## Hsd17b10, 3-hydroxyacyl-CoA dehydrogenase type-2 in Mus musculus (entries 1 to 261 of 522)

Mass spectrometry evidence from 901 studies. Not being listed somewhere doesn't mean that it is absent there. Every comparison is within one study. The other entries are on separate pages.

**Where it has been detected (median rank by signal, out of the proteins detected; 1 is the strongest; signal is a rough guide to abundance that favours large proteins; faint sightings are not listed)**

kidney tubules [rank 150 of 6100 (2 studies, 140 to 150)]
mini-oocytes [rank 160 of 6000 (1 study)]
hepatoma cells [rank 220 of 8600 (1 study)]
blood myeloid cells [rank 190 of 6000 (1 study)]
stomach [rank 220 of 7700 (3 studies, 220 to 640)]
heart infarct border zone [rank 140 of 2900 (1 study)]
adipose tissue [rank 220 of 6500 (1 study)]
oocytes and preimplantation embryos [rank 140 of 2600 (1 study)]
right ventricle [rank 220 of 4800 (4 studies, 190 to 440)]
left ventricle [rank 210 of 4600 (7 studies, 170 to 690)]
hepatocytes [rank 200 of 3600 (6 studies, 78 to 840)]
KPK cells [rank 210 of 3700 (1 study)]
type II pneumocytes [rank 140 of 1600 (1 study)]
intestinal epithelial cells [rank 310 of 7300 (1 study)]
right atrium [rank 270 of 5500 (2 studies, 200 to 350)]
brown adipose tissue [rank 230 of 3800 (12 studies, middle half 120 to 320)]
left atrium [rank 270 of 5300 (2 studies, 210 to 330)]
liver [rank 250 of 4300 (100 studies, middle half 170 to 420)]
primary hepatocytes [rank 280 of 4900 (2 studies, 180 to 370)]
gonadal adipose tissue [rank 330 of 6400 (1 study)]
reprogrammed hepatocytes [rank 260 of 3800 (1 study)]
lacrimal gland [rank 160 of 1500 (1 study)]
plantaris muscle [rank 76 of 300 (1 study)]
heart [rank 250 of 3300 (40 studies, middle half 180 to 320)]
EpH4 cells [rank 190 of 1800 (1 study)]
subcutaneous white adipose tissue [rank 360 of 6100 (3 studies, 260 to 490)]
back skin [rank 280 of 3600 (1 study)]
germinal vesicle oocytes [rank 290 of 3800 (2 studies, 280 to 290)]
IMG microglial cells [rank 420 of 7700 (2 studies, 280 to 550)]
lung fibroblasts [rank 400 of 7100 (1 study)]
circle of Willis [rank 300 of 4000 (1 study)]
hematopoietic progenitor cells [rank 390 of 6600 (1 study)]
brain endothelial cells [rank 320 of 4300 (5 studies, 130 to 1600)]
iKras PDAC cells [rank 360 of 5100 (1 study)]
MII oocytes [rank 300 of 3800 (4 studies, 240 to 880)]
blood progenitor cells [rank 460 of 8300 (1 study)]
thoracic aorta [rank 340 of 4400 (2 studies, 220 to 450)]
embryonic cerebral cortex [rank 400 of 6200 (2 studies, 320 to 480)]
heart left ventricle [rank 240 of 2200 (7 studies, 63 to 1200)]
subcutaneous adipose tissue [rank 410 of 6200 (2 studies, 390 to 420)]
kidney [rank 360 of 4800 (28 studies, middle half 280 to 490)]
LM3 cells [rank 400 of 5800 (1 study)]
kidney (Mus musculus with Mouse kidney parvovirus) [rank 240 of 2100 (1 study)]
bEnd.3 cells [rank 390 of 5300 (2 studies, 290 to 490)]
kidney medullary cells [rank 350 of 4200 (1 study)]
forepaw [rank 320 of 3500 (1 study)]
muscle-tendon junction [rank 320 of 3400 (1 study)]
splenic red pulp macrophages [rank 450 of 6400 (1 study)]
glomerulus [rank 360 of 4200 (5 studies, 320 to 3300)]
triceps brachii muscle [rank 260 of 2000 (1 study)]
cortical cultures [rank 400 of 4200 (1 study)]
cardiomyocytes [rank 240 of 1600 (4 studies, 120 to 360)]
cortical GFP-negative cells [rank 390 of 3900 (2 studies, 40 to 740)]
peritoneal macrophages [rank 520 of 6800 (1 study)]
pancreas [rank 440 of 4800 (4 studies, 130 to 760)]
gonadal white adipocytes [rank 560 of 7600 (1 study)]
hematopoietic stem cells [rank 260 of 1500 (3 studies, 170 to 700)]
2-cell embryo [rank 280 of 1800 (2 studies, 260 to 300)]
spleen T cells [rank 380 of 3300 (1 study)]
visceral adipose tissue [rank 530 of 6300 (2 studies, 470 to 580)]
1-cell embryo [rank 300 of 2000 (2 studies, 260 to 330)]
small intestine epithelium [rank 440 of 4200 (2 studies, 420 to 460)]
large intestine [rank 570 of 7300 (1 study)]
KP-1 cells [rank 400 of 3600 (1 study)]
proximal colon [rank 520 of 5900 (1 study)]
intestinal organoids [rank 460 of 4600 (3 studies, 300 to 800)]
GT1-7 cells [rank 420 of 3700 (1 study)]
ovary [rank 570 of 6900 (2 studies, 310 to 840)]
metaphase II oocytes [rank 280 of 1600 (1 study)]
superior mesenteric artery [rank 350 of 2400 (1 study)]
pulmonary artery smooth muscle cells [rank 340 of 2200 (1 study)]
γδT17 cells [rank 560 of 6100 (1 study)]
oocytes [rank 330 of 2000 (7 studies, 130 to 410)]
primary neurons [rank 520 of 5000 (2 studies, 330 to 700)]
preosteoclasts [rank 540 of 5600 (1 study)]
mixed forebrain culture [rank 420 of 3300 (1 study)]
distal colon [rank 580 of 6000 (1 study)]
hippocampal neurons [rank 640 of 7300 (2 studies, 510 to 770)]
aortic root [rank 370 of 2400 (1 study)]
Y1 cells [rank 440 of 3400 (1 study)]
dorsal root ganglion [rank 670 of 7900 (3 studies, 600 to 720)]
gastric epithelial cells [rank 500 of 4400 (1 study)]
sciatic nerve [rank 610 of 6400 (5 studies, 390 to 670)]
full-grown oocytes [rank 430 of 3200 (2 studies, 340 to 520)]
pancreatic cancer organoids [rank 550 of 5100 (1 study)]
prostate [rank 430 of 3100 (2 studies, 390 to 470)]
Hoxb8-derived macrophages [rank 560 of 5100 (2 studies, 350 to 770)]
somites [rank 680 of 7500 (1 study)]
soleus muscle [rank 460 of 3500 (8 studies, middle half 430 to 490)]
Hoxb8 progenitor cells [rank 540 of 4800 (1 study)]
lung adenocarcinoma cells [rank 590 of 5500 (1 study)]
colon crypt stem cells [rank 320 of 1600 (1 study)]
gastrocnemius muscle [rank 440 of 3100 (6 studies, 350 to 640)]
primary myoblasts [rank 570 of 5000 (2 studies, 480 to 660)]
tibialis anterior muscle [rank 350 of 1900 (4 studies, 290 to 420)]
C2C12 myotubes [rank 490 of 3700 (4 studies, 290 to 660)]
anterior presomitic mesoderm [rank 710 of 7500 (1 study)]
pluripotent stem cells [rank 680 of 7000 (1 study)]
Hepa 1-6 cells [rank 640 of 6100 (2 studies, 390 to 890)]
late 2-cell embryo [rank 600 of 5200 (2 studies, 240 to 960)]
hippocampal slice culture [rank 350 of 1800 (1 study)]
AML12 cells [rank 540 of 4100 (3 studies, 520 to 580)]
Ba/F3 cells [rank 590 of 4900 (3 studies, 530 to 1000)]
orthotopic ovarian tumor [rank 260 of 930 (1 study)]
jejunum [rank 630 of 5400 (3 studies, 540 to 2600)]
small cell lung cancer cells [rank 640 of 5700 (1 study)]
cortical cultures (Mus musculus with Human alphaherpesvirus 1) [rank 540 of 4100 (1 study)]
preCFU-E bone marrow progenitors [rank 570 of 4400 (1 study)]
cardiac outflow tract [rank 680 of 6200 (1 study)]
mesangial cells [rank 510 of 3500 (1 study)]
calvarial osteoblasts [rank 600 of 4800 (1 study)]
lymph node fibroblastic reticular cells [rank 460 of 2800 (1 study)]
colon absorptive progenitor cells [rank 360 of 1600 (1 study)]
head [rank 670 of 5800 (1 study)]
forebrain [rank 600 of 4700 (2 studies, 500 to 710)]
J774A.1 cells [rank 680 of 5900 (1 study)]
Hoxb8-derived neutrophils [rank 560 of 3900 (1 study)]
8-cell embryo [rank 390 of 1900 (4 studies, 230 to 750)]
activated B cells [rank 790 of 7800 (2 studies, 540 to 1000)]
osteoclasts [rank 520 of 3400 (1 study)]
kidney glomerulus [rank 840 of 8800 (1 study)]
embryo [rank 660 of 5400 (2 studies, 550 to 780)]
corpus callosum [rank 660 of 5100 (2 studies, 470 to 840)]
retinal progenitor cells [rank 630 of 4700 (1 study)]
posterior presomitic mesoderm [rank 800 of 7400 (1 study)]
colon epithelium (Mus musculus with Citrobacter rodentium) [rank 750 of 6300 (1 study)]
CGR8 cells [rank 730 of 6000 (1 study)]
granulosa cells [rank 540 of 3200 (1 study)]
small mesenteric artery [rank 310 of 1100 (1 study)]
skeletal muscle [rank 540 of 3200 (16 studies, middle half 430 to 720)]
extensor digitorum longus muscle [rank 550 of 3400 (2 studies, 490 to 620)]
preMegE bone marrow progenitors [rank 620 of 4200 (1 study)]
neocortex [rank 690 of 5100 (1 study)]
liver endothelial cells [rank 620 of 4100 (1 study)]
spleen B cells [rank 750 of 5900 (2 studies, 700 to 790)]
colon enterocytes [rank 380 of 1500 (1 study)]
cortex [rank 640 of 4200 (3 studies, 570 to 690)]
fibroblasts [rank 800 of 6400 (2 studies, 330 to 1300)]
marginal zone B cells [rank 700 of 4900 (1 study)]
splenic marginal zone B cells [rank 700 of 4900 (1 study)]
colon [rank 610 of 3700 (10 studies, middle half 490 to 820)]
pancreatic islets [rank 760 of 5700 (6 studies, 630 to 1300)]
TtT/GF cells [rank 440 of 2000 (1 study)]
BMA3.1A7 cells [rank 760 of 5500 (1 study)]
late 1-cell embryo [rank 740 of 5200 (2 studies, 290 to 1200)]
gastruloids [rank 720 of 5000 (1 study)]
muscle [rank 600 of 3500 (2 studies, 340 to 870)]
kidney cortex [rank 430 of 1700 (2 studies, 250 to 610)]
skeletal muscle fibers [rank 420 of 1700 (2 studies, 170 to 670)]
frontal cortex [rank 670 of 4200 (3 studies, 530 to 1400)]
microglia [rank 770 of 5600 (10 studies, middle half 560 to 1600)]
trachea [rank 370 of 1300 (1 study)]
BV-2 cells [rank 800 of 6000 (5 studies, 360 to 1900)]
cortical thymic epithelial cells [rank 560 of 2900 (1 study)]
4-cell embryo [rank 430 of 1700 (4 studies, 230 to 840)]
spinal cord macrophages [rank 960 of 8400 (1 study)]
lung [rank 740 of 5000 (22 studies, middle half 650 to 860)]
epididymal white adipose tissue [rank 740 of 4800 (5 studies, 240 to 1100)]
cortical neurons (Mus musculus with West Nile virus) [rank 740 of 4800 (1 study)]
spinal cord [rank 610 of 3300 (5 studies, 560 to 920)]
bone marrow-derived macrophages [rank 640 of 3600 (13 studies, middle half 520 to 770)]
blastocyst [rank 690 of 4200 (5 studies, 460 to 980)]
astrocytes [rank 920 of 6800 (2 studies, 760 to 1100)]
glomeruli [rank 1100 of 9700 (1 study)]
aorta [rank 590 of 2800 (6 studies, 360 to 1000)]
RAW264.7 cells [rank 780 of 4900 (5 studies, 480 to 1600)]
pancreatic cancer cells [rank 950 of 7100 (1 study)]
CD4+ T cells [rank 880 of 6100 (9 studies, middle half 660 to 1100)]
striatum [rank 800 of 4900 (10 studies, middle half 560 to 1700)]
macrophages [rank 850 of 5500 (2 studies, 660 to 1000)]
colon tuft cells [rank 330 of 830 (1 study)]
C2C12 cells [rank 990 of 7200 (1 study)]
medial prefrontal cortex [rank 570 of 2400 (1 study)]
testis [rank 840 of 5200 (9 studies, middle half 750 to 1100)]
submandibular gland [rank 730 of 3900 (1 study)]
3T3-L1 adipocytes [rank 640 of 3000 (1 study)]
embryonic stem cells [rank 830 of 4900 (26 studies, middle half 620 to 1200)]
tendon [rank 640 of 3000 (2 studies, 340 to 940)]
peritoneal mast cells [rank 810 of 4700 (1 study)]
NIH-3T3 cells [rank 770 of 4300 (9 studies, middle half 510 to 980)]
muscle stem cells [rank 910 of 5900 (2 studies, 910 to 920)]
lineage-negative bone marrow cells [rank 760 of 4000 (1 study)]
spleen [rank 930 of 6100 (13 studies, middle half 680 to 1200)]
B cells [rank 940 of 6000 (3 studies, 870 to 1400)]
ileum [rank 720 of 3600 (2 studies, 680 to 770)]
alveolar type 2 cells [rank 740 of 3700 (1 study)]
cultured microglia [rank 1000 of 7000 (1 study)]
paw skin [rank 1000 of 6900 (2 studies)]
nucleus accumbens [rank 510 of 1700 (4 studies, 320 to 1200)]
embryonic fibroblasts [rank 850 of 4800 (26 studies, middle half 600 to 1000)]
quadriceps muscle [rank 690 of 3100 (3 studies, 580 to 1300)]
colon epithelial cells [rank 850 of 4700 (5 studies, 360 to 1800)]
sperm [rank 800 of 4200 (3 studies, 700 to 860)]
cecum [rank 810 of 4200 (1 study)]
hippocampus [rank 810 of 4200 (45 studies, middle half 690 to 1200)]
cochlea [rank 450 of 1300 (1 study)]
spinal cord stem cell cultures [rank 880 of 4900 (1 study)]
cytotoxic T cells [rank 1000 of 6600 (5 studies, 440 to 1400)]
peritoneal exudate cells [rank 870 of 4700 (1 study)]
small intestine [rank 990 of 6000 (2 studies, 760 to 1200)]
immortalized bone marrow-derived macrophages [rank 910 of 5100 (3 studies, 480 to 1600)]
tail tendon [rank 620 of 2300 (1 study)]
diaphragm [rank 1000 of 6100 (1 study)]
natural killer cells [rank 870 of 4600 (2 studies, 290 to 1500)]
alveolar macrophages [rank 820 of 4000 (1 study)]
naive CD4+ T cells [rank 760 of 3500 (4 studies, 530 to 2300)]
cortical neurons [rank 900 of 4900 (9 studies, middle half 420 to 1000)]
CD8+ T cells [rank 1100 of 6500 (15 studies, middle half 770 to 1300)]
bone marrow-derived macrophages (Mus musculus with Mycobacterium avium) [rank 610 of 2100 (1 study)]
Neuro-2a cells [rank 960 of 5200 (4 studies, 420 to 1500)]
glomerular endothelial cells [rank 840 of 4000 (1 study)]
cecal submucosal edema [rank 610 of 2100 (1 study)]
AML cells [rank 1000 of 5600 (1 study)]
colon secretory progenitor cells [rank 460 of 1100 (1 study)]
brainstem [rank 960 of 5000 (2 studies, 760 to 1200)]
naive CD8+ T cells [rank 940 of 4700 (2 studies, 860 to 1000)]
CT26 cells [rank 630 of 2100 (1 study)]
bone marrow [rank 920 of 4400 (4 studies, 640 to 1100)]
Purkinje cells [rank 710 of 2600 (1 study)]
NCU10K cells [rank 830 of 3600 (1 study)]
Pfa1 cells [rank 880 of 4100 (1 study)]
skin fibroblasts [rank 1000 of 5400 (1 study)]
morula [rank 700 of 2400 (4 studies, 320 to 1400)]
brain [rank 970 of 4700 (44 studies, middle half 670 to 1200)]
caudate putamen [rank 540 of 1500 (1 study)]
pancreatic epithelial cells [rank 1000 of 5400 (1 study)]
MEF cells [rank 1000 of 5100 (1 study)]
tenocytes [rank 1100 of 6200 (1 study)]
Th2 cells [rank 1200 of 7200 (2 studies, 710 to 1700)]
monocytic MDSCs [rank 620 of 1900 (1 study)]
spinal cord neural stem cells [rank 1100 of 5400 (1 study)]
hypothalamus [rank 930 of 3900 (9 studies, middle half 640 to 1200)]
activated splenocytes [rank 1100 of 5000 (1 study)]
leukemia stem cells [rank 1200 of 6100 (2 studies, 610 to 1800)]
immortalized macrophages [rank 890 of 3400 (2 studies, 840 to 940)]
Th17 cells [rank 1000 of 4600 (2 studies, 370 to 1700)]
liver sinusoidal endothelial cells [rank 1200 of 6500 (1 study)]
suprachiasmatic nucleus [rank 600 of 1500 (1 study)]
Renca cells [rank 470 of 920 (1 study)]
ventral mesencephalon [rank 590 of 1500 (1 study)]
T cells [rank 1100 of 5100 (4 studies, 620 to 1400)]
bone marrow monocytes [rank 1000 of 4100 (1 study)]
embryonic heart ventricle [rank 350 of 500 (1 study)]
bone marrow neutrophils [rank 1000 of 4000 (3 studies, 690 to 1600)]
thalamus [rank 1100 of 5200 (2 studies, 630 to 1600)]
Paneth cells (Mus musculus with Salmonella enterica) [rank 1100 of 4600 (1 study)]
middle cerebral artery [rank 520 of 1100 (1 study)]
rectus femoris muscle [rank 830 of 2700 (1 study)]
ventral tegmental area [rank 910 of 3200 (1 study)]
CLU177 cells [rank 1000 of 4100 (1 study)]
lens [rank 890 of 3100 (2 studies, 770 to 1000)]
embryo head [rank 1400 of 7400 (1 study)]
Paneth cells [rank 1100 of 4600 (1 study)]
cerebellum [rank 960 of 3500 (12 studies, middle half 720 to 1300)]
dentate gyrus [rank 1000 of 3800 (2 studies, 500 to 1500)]
medial forebrain bundle [rank 630 of 1500 (1 study)]
ML-1 cells [rank 1400 of 7000 (1 study)]
neural stem cells [rank 980 of 3600 (4 studies, 440 to 1300)]
thymus [rank 1400 of 7800 (3 studies, 960 to 1700)]
MIN6 cells [rank 1200 of 5600 (2 studies, 440 to 2000)]
hippocampal CA pyramidal cell layer [rank 1000 of 3800 (1 study)]